== Bile acids in the cecum of lean male Wistar rats ==

Cecal samples from lean male Wistar rats kept on standard chow were measured with a targeted bile acid panel. These rats were the healthy, age-matched controls in a study of gastric bypass surgery, fecal transplantation and antibiotics in diet-induced obese rats. Gut bacteria deconjugate and chemically modify the bile acids the liver secretes, so the cecal pool reflects microbial as well as host metabolism.

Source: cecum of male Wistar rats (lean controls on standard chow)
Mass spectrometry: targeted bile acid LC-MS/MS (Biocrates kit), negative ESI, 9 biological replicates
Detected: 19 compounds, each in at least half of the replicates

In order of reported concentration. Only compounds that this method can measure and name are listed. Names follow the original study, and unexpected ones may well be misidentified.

Ursodeoxycholic acid
Chenodeoxycholic acid
omega-Muricholic acid
beta-Muricholic acid
Deoxycholic acid
Lithocholic acid
Hyodeoxycholic acid
alpha-Muricholic acid
Cholic acid
Tauromuricholic acid
Taurocholic acid
Tauroursodeoxycholic acid
Taurochenodeoxycholic acid
Glycocholic acid
Taurodeoxycholic acid
Glycoursodeoxycholic acid
Taurolithocholic acid
Glycolithocholic acid
Glycodeoxycholic acid

Unconjugated bile acids lead the list, with ursodeoxycholic, chenodeoxycholic and omega-muricholic acids on top, while taurine and glycine conjugates are minor. This fits extensive bacterial deconjugation in the cecum. Several of these bile acids are structural isomers, so their separation depends on chromatography.